== DUF833-domain-containing protein (hrg-10), Caenorhabditis elegans [Q9U1Q8] ==

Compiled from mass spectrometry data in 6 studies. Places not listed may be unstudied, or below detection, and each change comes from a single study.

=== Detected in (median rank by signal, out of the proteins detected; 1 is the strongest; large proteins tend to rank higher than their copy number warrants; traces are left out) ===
  whole animal; rank 2500 of 5000 (3 studies, 2400 to 2900)
  whole organism; rank 3400 of 5300 (1 study)

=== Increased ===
  single whole adult Caenorhabditis elegans worms | adult day 5 vs adult day 1 | 2.2x (n=11)

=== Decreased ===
  single whole adult Caenorhabditis elegans worms | adult day 10 vs adult day 5 | 2.2x (n=10)
  insoluble protein aggregates from Caenorhabditis elegans | day 6 vs day 0, wild type | 2.7x (n=3)
  young adult Caenorhabditis elegans worms | vhl-1(ok161) mutant vs wild type | 2.4x (n=3)